Title: Proteins in immunodepleted blood plasma of healthy adult humans [1-270 of 540]

Blood plasma was collected from healthy adult volunteers who tested negative for Helicobacter pylori and served as controls in a study searching for circulating markers of gastric preneoplasia and cancer. Before analysis, fourteen of the most abundant plasma proteins, including albumin, immunoglobulins, transferrin, haptoglobin and fibrinogen, were removed with an immunoaffinity column. This lets less abundant proteins be measured by data-independent label-free mass spectrometry.

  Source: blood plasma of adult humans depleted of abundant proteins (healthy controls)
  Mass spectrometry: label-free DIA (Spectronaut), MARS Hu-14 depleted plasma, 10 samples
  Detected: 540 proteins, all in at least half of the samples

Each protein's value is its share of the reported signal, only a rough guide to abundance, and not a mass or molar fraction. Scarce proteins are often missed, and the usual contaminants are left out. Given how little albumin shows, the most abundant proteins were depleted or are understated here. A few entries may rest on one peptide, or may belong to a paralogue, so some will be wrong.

symbol	amount (%)	found_in
HPX	9.3	10/10
SERPINA3	6.1	10/10
A1BG	6.1	10/10
GC	4.8	10/10
AHSG	3.5	10/10
CP	3.4	10/10
SERPINC1	2.5	10/10
AMBP	2.5	10/10
PLG	2.4	10/10
KNG1	2.3	10/10
CFB	2.2	10/10
ITIH2	2.2	10/10
APOH	2.1	10/10
ITIH1	2	10/10
CFH	2	10/10
VTN	1.8	10/10
APOA4	1.8	10/10
ITIH4	1.7	10/10
C4A	1.7	10/10
F2	1.6	10/10
C1QC	1.6	10/10
RBP4	1.4	10/10
SERPINF2	1.4	10/10
APCS	1.2	10/10
GSN	1.2	10/10
SERPIND1	1.2	10/10
LRG1	1.1	10/10
AZGP1	1	10/10
HRG	0.94	10/10
FGA	0.81	10/10
SERPING1	0.77	10/10
CFI	0.75	10/10
C1QB	0.74	10/10
C9	0.72	10/10
C1S	0.69	10/10
CLU	0.69	10/10
CFHR3	0.68	10/10
AFM	0.65	10/10
APOC3	0.61	10/10
F12	0.6	10/10
C3	0.52	10/10
C6	0.52	10/10
PGLYRP2	0.51	10/10
KLKB1	0.46	10/10
APOB	0.44	10/10
APOA2	0.41	10/10
APOE	0.4	10/10
C5	0.39	10/10
AGT	0.37	10/10
TTR	0.37	10/10
C1QA	0.36	10/10
LUM	0.36	10/10
IGFALS	0.35	10/10
SERPINF1	0.35	10/10
STXBP5	0.33	10/10
C8G	0.3	10/10
C1R	0.28	10/10
SERPINA4	0.28	10/10
CFHR1	0.27	10/10
FCN3	0.25	10/10
LATS1	0.25	10/10
CPN2	0.24	10/10
HABP2	0.23	10/10
C7	0.22	10/10
F10	0.22	10/10
ITIH3	0.21	10/10
CPN1	0.21	10/10
C8A	0.2	10/10
C2	0.2	10/10
PPBP	0.19	10/10
CLEC3B	0.19	10/10
MAN1C1	0.19	10/10
CFHR2	0.18	10/10
C8B	0.16	10/10
CPB2	0.16	10/10
SELENOP	0.15	10/10
F9	0.15	10/10
CFP	0.14	10/10
PROS1	0.14	10/10
ATRN	0.14	10/10
APOC1	0.13	10/10
IGFBP3	0.12	10/10
C4B	0.12	10/10
FETUB	0.12	10/10
SERPINA5	0.12	10/10
SERPINA7	0.11	10/10
GPLD1	0.095	10/10
PON1	0.091	10/10
FBLN1	0.089	10/10
ECM1	0.088	10/10
GPX3	0.084	10/10
C1RL	0.083	10/10
TERT	0.083	10/10
BCHE	0.082	10/10
LBP	0.08	10/10
IGF2	0.079	10/10
F11	0.079	10/10
F13B	0.077	10/10
ATAD3B	0.077	10/10
HGFAC	0.076	10/10
WFDC3	0.073	10/10
S100A12	0.072	10/10
A2M	0.072	10/10
IGHM	0.071	10/10
SERPINA6	0.069	10/10
IGHG3	0.064	10/10
SHBG	0.062	10/10
LCAT	0.054	10/10
DST	0.054	10/10
LPA	0.049	10/10
DEFA1/DEFA3	0.046	10/10
SERPINA10	0.043	10/10
ALB	0.043	10/10
ACTG1	0.041	10/10
PF4V1	0.041	10/10
TF	0.041	10/10
CD14	0.04	10/10
LYZ	0.038	10/10
SPEN	0.038	10/10
CFD	0.037	10/10
CDH5	0.036	10/10
SELL	0.036	10/10
FSD1	0.035	10/10
MST1	0.032	10/10
CD5L	0.032	10/10
QSOX1	0.032	10/10
MASP2	0.032	10/10
FN1	0.031	10/10
CRTAC1	0.03	10/10
F5	0.03	10/10
BTD	0.029	10/10
PROZ	0.028	10/10
ACTBL2	0.027	9/10
CNDP1	0.027	10/10
PROC	0.026	10/10
FGB	0.026	10/10
TNXB	0.025	10/10
B2M	0.025	10/10
CRP	0.024	10/10
FCGBP	0.024	10/10
MASP1	0.023	10/10
APOD	0.022	10/10
GP1BA	0.022	10/10
THBS4	0.022	10/10
EFEMP1	0.022	10/10
CFHR5	0.021	10/10
CRISP3	0.021	10/10
VASN	0.02	10/10
F13A1	0.02	10/10
LAMP2	0.02	10/10
PF4	0.019	10/10
APOM	0.018	10/10
FGG	0.017	10/10
ADIPOQ	0.017	10/10
PRSS1	0.017	10/10
SPP2	0.016	10/10
APOC2	0.016	10/10
PEPD	0.016	10/10
THBS1	0.016	10/10
S100A8	0.016	10/10
MBL2	0.016	10/10
MAN1A1	0.016	10/10
PRG4	0.016	10/10
LCP1	0.015	10/10
NUCB1	0.015	6/10
CD44	0.014	10/10
APOA1	0.014	10/10
DSP	0.014	10/10
TTN	0.014	10/10
GAPDH	0.014	10/10
DBH	0.014	10/10
FABP5	0.013	10/10
SERPINA1	0.013	10/10
FCGR3A	0.013	10/10
VWF	0.013	10/10
S100A9	0.012	10/10
CHL1	0.012	10/10
NYNRIN	0.011	10/10
ICAM2	0.011	10/10
IGHG1	0.011	10/10
PCOLCE	0.011	10/10
COMP	0.01	10/10
HBB	0.01	10/10
CA1	0.01	10/10
VNN1	0.0099	10/10
CSF1R	0.0098	10/10
FCGR2A	0.0095	9/10
HP	0.0094	10/10
BLMH	0.0091	9/10
FGD2	0.009	10/10
KRT19	0.0089	10/10
LDHB	0.0087	10/10
TGFBI	0.0085	10/10
IGFBP2	0.0084	10/10
ICOSLG	0.0083	10/10
PTGDS	0.0081	10/10
CETP	0.008	10/10
BST1	0.0077	10/10
JUP	0.0077	10/10
PRDX2	0.0076	10/10
ANPEP	0.0075	10/10
F7	0.0074	10/10
CTBS	0.0074	10/10
UBB/UBC/RPS27A/…	0.0073	10/10
IGKC	0.0072	10/10
PRDX1	0.0071	10/10
PROCR	0.0067	10/10
CTSD	0.0066	10/10
DPP4	0.0066	10/10
C4BPA	0.0065	10/10
SOD3	0.0064	10/10
SAA4	0.0064	10/10
IL1RAP	0.0062	10/10
ARG1	0.0062	10/10
JCHAIN	0.0061	10/10
NCAM1	0.006	10/10
IGF1	0.0059	10/10
WFDC12	0.0059	6/10
COL18A1	0.0059	10/10
IGHA1	0.0059	10/10
HSPA6/HSPA7	0.0058	10/10
COLEC10	0.0057	10/10
IGFBP6	0.0056	10/10
PTPRJ	0.0055	10/10
PKM	0.0055	10/10
RARRES2	0.0054	10/10
AOC3	0.0053	10/10
ZNF620	0.0053	10/10
SMCO1	0.0053	7/10
H2AC4/H2AC11/H2AC7/…	0.0052	9/10
YWHAQ	0.0051	10/10
RYR1	0.005	9/10
GGH	0.0049	10/10
IGLC2/IGLC3	0.0047	10/10
MINPP1	0.0047	10/10
LGALS3BP	0.0046	10/10
OAF	0.0046	10/10
VCAM1	0.0044	10/10
IGLL5/IGLC1	0.0044	9/10
ICAM1	0.0043	10/10
ANG	0.0043	10/10
IGFBP4	0.0042	10/10
PVR	0.0042	10/10
PRG2	0.0041	10/10
KIT	0.0041	10/10
MMP2	0.0041	10/10
APOL1	0.004	10/10
MMRN1	0.004	9/10
HSPA5	0.0039	10/10
DSG2	0.0038	10/10
ADAMTS13	0.0038	10/10
LGALS7	0.0037	10/10
COLEC11	0.0037	10/10
DAG1	0.0037	10/10
GSTO1	0.0037	10/10
CST3	0.0036	10/10
NRP1	0.0036	10/10
LYVE1	0.0036	10/10
LDHA	0.0036	10/10
MCAM	0.0036	10/10
GNPTG	0.0036	10/10
HSP90B1	0.0035	10/10
LAMP1	0.0035	10/10
ALDOA	0.0035	10/10
CDH13	0.0034	10/10
REG1A/REG1B	0.0034	10/10
CST6	0.0034	10/10
RNASE4	0.0034	10/10
ORM2	0.0034	10/10
CAT	0.0032	10/10

Most of the leading rows are abundant secreted plasma proteins, largely made in the liver: hemopexin, serpin protease inhibitors, inter-alpha-trypsin inhibitor heavy chains, complement and coagulation factors, and apolipoproteins. The values are each protein's percentage share of the total measured intensity, not absolute amounts. Some depletion targets, such as complement C3, apolipoprotein A-II and fibrinogen alpha chain, still appear at lower levels, so depletion was incomplete. Albumin and transferrin are not detected among the leading rows.